# VIT_18s0117g00130, Inhibitor I9 domain-containing protein in Vitis vinifera [A5BSE8]

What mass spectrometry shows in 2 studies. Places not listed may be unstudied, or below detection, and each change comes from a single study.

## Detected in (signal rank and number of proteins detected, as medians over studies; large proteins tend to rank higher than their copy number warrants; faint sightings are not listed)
- berry skin (Vitis vinifera with Vitis labrusca) [rank 380 of 820 (1 study)]
- berry skin (Vitis vinifera with Vitis berlandieri with Vitis riparia) [rank 570 of 1000 (1 study)]
- berry skin [rank 670 of 1000 (1 study)]
- leaf [rank 1300 of 2900 (1 study)]
- leaf (Vitis vinifera with Grapevine red blotch virus) [rank 1500 of 3000 (1 study)]
- leaf petiole [rank 1900 of 3900 (1 study)]
- leaf petiole (Vitis vinifera with Grapevine red blotch virus) [rank 2200 of 4000 (1 study)]